# hmgn2 High mobility group nucleosomal-binding domain 2 in Danio rerio

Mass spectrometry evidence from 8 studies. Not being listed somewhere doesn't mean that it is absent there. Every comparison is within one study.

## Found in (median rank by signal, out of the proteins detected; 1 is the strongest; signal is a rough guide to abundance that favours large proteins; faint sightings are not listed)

telencephalon | rank 54 of 420 (2 studies, 41 to 68)
tectum and habenula | rank 83 of 720 (1 study)
larval trunk | rank 470 of 5700 (1 study)
medulla oblongata | rank 170 of 580 (1 study)
larva | rank 290 of 1300 (1 study)
PAC2 cells | rank 1100 of 6400 (1 study)
heart atrium | rank 420 of 830 (1 study)
endothelial cells | rank 950 of 2000 (1 study)
sperm | rank 1800 of 4700 (1 study)